Title: MAPK1 (Mitogen-activated protein kinase), Chlorocebus sabaeus

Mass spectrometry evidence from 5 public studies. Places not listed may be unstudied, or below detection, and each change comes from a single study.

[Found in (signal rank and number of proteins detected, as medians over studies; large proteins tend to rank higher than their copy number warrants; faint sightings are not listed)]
• COS-7 cells [#1200 of 7900 (1 study)]
• Vero E6 cells (Chlorocebus sabaeus with Severe acute respiratory syndrome coronavirus 2) [#890 of 4300 (4 studies, 800 to 1200)]
• Vero E6 cells [#1200 of 5100 (2 studies, 990 to 1300)]